PA14_54180, TonB-dependent receptor, Pseudomonas aeruginosa [A0A0H2Z6U8]

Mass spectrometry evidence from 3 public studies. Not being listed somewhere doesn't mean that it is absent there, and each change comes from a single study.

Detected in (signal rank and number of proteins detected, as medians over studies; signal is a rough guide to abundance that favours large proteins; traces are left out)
  cultured cells; rank 1700 of 3400 (2 studies, 400 to 3000)

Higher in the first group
  Pseudomonas aeruginosa PA14 cultures | SsoPox W263I lactonase vs inactive SsoPox 5A8 | 4× (n=4)
  Pseudomonas aeruginosa PA14 cultures | GcL lactonase vs inactive SsoPox 5A8 | 6.2× (n=4)
  Pseudomonas aeruginosa PA14 cultures | SsoPox W263I plus GcL lactonases vs inactive SsoPox 5A8 | 4× (n=4)
  Pseudomonas aeruginosa PA14 cells grown in metal-replete chemically defined medium | 10 µM calprotectin vs untreated | 7.7× (n=5)

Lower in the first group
  Pseudomonas aeruginosa UCBPP-PA14 cells in MOPS minimal medium | nutrient-replete growth vs 48 h nitrogen starvation | 1.8× (n=4)